tagln2 (Transgelin), Danio rerio

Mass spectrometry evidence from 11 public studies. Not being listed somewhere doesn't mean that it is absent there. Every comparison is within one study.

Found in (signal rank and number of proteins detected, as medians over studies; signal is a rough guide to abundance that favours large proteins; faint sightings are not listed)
• PAC2 cells  no. 150 of 6400 (1 study)
• endothelial cells  no. 290 of 2000 (1 study)
• testis  no. 220 of 1100 (1 study)
• eye  no. 370 of 2700 (1 study)
• larval trunk  no. 760 of 5700 (1 study)
• liver  no. 320 of 700 (1 study)
• atrium  no. 920 of 5300 (1 study)
• larva  no. 1000 of 6000 (1 study)
• sperm  no. 920 of 4700 (1 study)
• gastrointestinal tract  no. 560 of 1700 (1 study)
• heart atrium  no. 430 of 830 (1 study)
• ventricle  no. 1200 of 5000 (1 study)
• embryo  no. 980 of 1500 (1 study)